Title: Drosophila melanogaster Sou (GH10162p)

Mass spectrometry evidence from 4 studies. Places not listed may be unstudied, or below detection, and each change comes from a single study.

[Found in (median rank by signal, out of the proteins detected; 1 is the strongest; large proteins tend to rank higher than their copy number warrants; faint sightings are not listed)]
* larva; no. 1700 of 5000 (1 study)
* prepupa; no. 2200 of 6900 (1 study)
* S2R+ cells; no. 2900 of 4200 (1 study)

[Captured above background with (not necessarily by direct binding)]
* anti-GFP pull-downs from 0-2 hour old Drosophila melanogaster embryos | GFP-Muskelin pull-down vs non-transgenic control pull-down | quantified only in GFP-Muskelin (n=2)
* nuclear extracts of Drosophila S2 cells | hangover-GFP anti-GFP IP vs untagged control anti-GFP IP | quantified only in hangover-GFP IP (n=3)